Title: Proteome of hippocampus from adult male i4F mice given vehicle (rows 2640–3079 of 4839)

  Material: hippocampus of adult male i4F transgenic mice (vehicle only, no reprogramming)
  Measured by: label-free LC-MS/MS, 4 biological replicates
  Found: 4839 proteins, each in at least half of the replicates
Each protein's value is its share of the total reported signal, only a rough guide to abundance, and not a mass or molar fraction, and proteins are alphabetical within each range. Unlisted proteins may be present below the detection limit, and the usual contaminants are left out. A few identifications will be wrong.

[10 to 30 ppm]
Abcg2; Abhd3; Acot2; Acsf3; Adcy2; Adcy5; Adcyap1r1; Add1; Adissp; Agpat4; Ahi1; Aida; Aifm3; Akap7; Akap9; Akt1s1; Aldob; Als2.
Anapc1; Ankfy1; Ankrd13d; Anp32e; Apip; Apod; Apoh; Apool; Arglu1; Arhgap12; Arhgap32; Arhgdib; Arhgef17; Arl6ip1; Armcx3; Arsb; Asns; Aspscr1.
Atg2b; Atg4b; Atg9a; Babam1; Bag4; Bax; Bcat2; Bcl2l1; Bmerb1; Bmpr2; Bnip1; Borcs5; Brinp1; C1qtnf4; Camk1; Camlg; Capzb; Cbarp.
Cbl; Ccdc124; Ccs; Cd2bp2; Cdc42ep1; Cdh10; Cdk14; Cdk16; Cdk17; Cdk18; Cds2; Cfdp1; Chmp2b; Chrm1; Chtop; Cirbp; Clns1a; Cmtr1.
Cnpy3; Cnr1; Cobll1; Cog7; Commd5; Commd6; Comtd1; Cpsf7; Cpt1a; Crk; Ctsa; Cul4b; Cwc15; Daam1; Dad1; Dbn1; Dctn5; Ddn.
Dguok; Dhrs7b; Dkk3; Dmxl1; Dnajc10; Dock7; Dr1; Dync1i1; Dzank1; Ecsit; Edf1; Egfr; Eif1ax; Eif2b4; Emc7; Eml2; Eml4; Endog.
Eps15; Eri3; Ero1a; Esyt2; F3; Faf2; Faim; Fam241b; Fam81a; Fam91a1; Fbxl15; Fbxo21; Fermt3; Fhl1; Fibp; Flnc; Fn3k; Fntb.
Frmd8; Fxr2; G3bp2; Gabra5; Gbp3; Gbp7; Gc; Gcat; Gdpgp1; Gfpt1; Glb1; Glyr1; Gns; Golga2; GOLGA7B; Gpld1; Gprin3; Gps1.
Grik2; Gsdme; Gtpbp1; H1-2; Hars2; Hcn2; Hdac2; Hdgfl2; Hdhd5; Hmgcs1; Hopx; Hs1bp3; Hspa13; Htatsf1; Iah1; Igsf21; Ik; Il16.
Ildr2; Impdh1; Isca1; Itih5; Jakmip3; Jph1; Jph3; Jup; Kcnab1; Kcnj3; Kyat1; Lgals1; Lgi2; Lman2l; Loxhd1; Lrp1b; Lrsam1; Lsm12.
Lsm2; Map2k7; Map4k3; Marchf5; Mars2; Mast1; Matk; Mcee; Mcf2l; Mea1; Memo1; Mfn1; Mfn2; Mical1; Micos13; Mief1; Mix23; Mlc1.
Mogs; Mrpl1; Mrpl4; Mrpl45; Mrpl9; Mrps28; Mtrex; Mvb12b; Mvk; Myh11; Myo1c; Naa30; Naa35; Naaa; Nacad; Ncam2; Ncbp1; Nckap1.
Ncoa1; Ndufaf1; Ndufaf7; Necab1; Nedd4l; Nhlrc2; Niban2; Nova1; Npy; Nqo1; Nras; Nrip3; Nrxn2; Nt5m; Nucb2; Nudt16; Nudt9; Numb.
Nup54; Nup88; Omp; Osbp; Osgep; Oxsm; P01631 (Ig kappa chain V-II region 26-10); P03987 (Ig gamma-3 chain C region); Pacsin3; Palm; Pals1; Paox; Pcp4l1; Pde12; Pdlim1; Peak1; Pepd; Pex14.
Pfkfb2; Pgs1; Phf24; Phf5a; Phldb1; Phospho1; Pigk; Pigs; Pip4p1; Pla2g7; Plcb1; Pls1; Pls3; Plxnc1; Pmch; Pmm2; Pnn; Pnpt1.
Poglut1; Poldip2; Polr2h; Ppil1; Ppp1r12b; Ppp1r1b; Pqbp1; Prkra; Prpf4; Prrc1; Prrc2b; Psd; Psmb8; Psmb9; Ptp4a2; Ptprg; Pycard; Q3UE31 (Uncharacterized protein KIAA0930 homolog).
Rab24; Rab27b; Rab30; Ralgapb; Ranbp10; Rapgefl1; Rars2; Rasgrf2; Rasgrp1; Rcan1; Rcc1; Rcn1; Rer1; Rfk; Rgs6; Rhof; Rimoc1; Ripor1.
Rmdn1; Rmnd1; Rnf126; Rnf141; Rnf213; RO60; Rpap3; Rpl34; Rpl37a; Rps27; Rras; Rras2; Rufy1; Rufy3; S100a16; S1pr1; Sar1a; Sars1.
Sart1; Sash1; Scarb2; Scg3; Scgn; Scn1a; Scyl1; Sdc4; Sdf2; Sdhd; Sec23b; Sec61b; Sec62; Sel1l; Serpina3n; Sestd1; Sf3b3; Sf3b6.
Sh3bp1; Shfl; Sipa1l2; Slc1a7; Slc20a1; Slc25a20; Slc39a10; Slc6a9; Slc7a5; Smarca2; Smarca5; Smarce1; Smchd1; Snap23; Snf8; Snrk; Snrnp40; Snrpc.
Sntb2; Snx16; Snx17; Snx32; Sorcs3; Spast; Spcs2; Spock2; Spryd7; Sqor; Srpra; Srsf10; Stambp; Stard10; Stk3; Stk32c; Stom; Stt3a.
Stt3b; Stx8; Stxbp3; Supt16h; Syap1; Syt11; Syt7; Tamm41; Taok2; Tapt1; Tbc1d10a; Tbc1d5; Tbk1; Tecpr1; Tenm3; Tesc; Tex2; Them6.
Thnsl2; Thyn1; Tiam1; Timm22; Tkfc; Tm9sf3; Tmem121b; Tmem43; Tmod3; Tmx1; Tnfaip8l3; Tomm20; Tomm40l; Tpbg; Tpmt; Trappc11; Trappc2; Trp53i11.
Tsc1; Uba3; Ube2h; Ube2r2; Ube4a; Ubqln4; Ubr1; Ubtf; Ubxn6; Uqcc2; Usp19; Vac14; Vcpip1; Vps25; Vps39; Vps52; Vps53; Vtn.
Washc2; Washc4; Wdfy1; Wdr11; Wdr20; Yrdc; Znrd2; Zpr1.